Bacillus subtilis Uncharacterized protein YtzB (ytzB) [O32065]

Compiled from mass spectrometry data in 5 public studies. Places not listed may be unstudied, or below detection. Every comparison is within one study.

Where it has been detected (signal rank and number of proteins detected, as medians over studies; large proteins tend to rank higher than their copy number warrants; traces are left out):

pellicle biofilm | no. 890 of 2500 (1 study)
spores | no. 1200 of 1800 (1 study)

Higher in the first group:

cytosolic proteins of Bacillus subtilis 168 trp+ grown in Belitsky minimal medium; 1 mM diamide for 1 h vs untreated control: 6× (n=3)
Bacillus subtilis PY79 wild-type cells; 3% ethanol (60 min) vs untreated: 26× (n=3)
Bacillus subtilis PY79 cells with clean deletion of rsbRA-rsbS and all other stressosome components; 3% ethanol (60 min) vs untreated, in stressosome deletion strain: 19× (n=3)
Bacillus subtilis PY79 cells with stop codons in rsbRA and rsbS and deletion of other stressosome components; 3% ethanol (60 min) vs untreated, in rsbRA/rsbS stop-codon strain: 48× (n=3)
Bacillus subtilis cultures grown in LB medium at 37 °C; 30 min at 54 °C vs before heat shock, wild type: quantified only in WT 30 min (n=3)
Bacillus subtilis cultures grown in LB medium at 37 °C; 60 min at 54 °C vs before heat shock, wild type: quantified only in WT 60 min (n=3)
Bacillus subtilis cultures grown in LB medium at 37 °C; 30 min at 54 °C vs before heat shock, ymcA deletion: 7.9× (n=3)
Bacillus subtilis cultures grown in LB medium at 37 °C; 60 min at 54 °C vs before heat shock, ymcA deletion: 3.5× (n=3)
Bacillus subtilis 168 cells grown in LB; transition phase vs late exponential phase, wild type: 2.8× (n=4)
Bacillus subtilis 168 cells grown in LB; transition phase vs late exponential phase, (p)ppGpp0 mutant: 2.1× (n=4)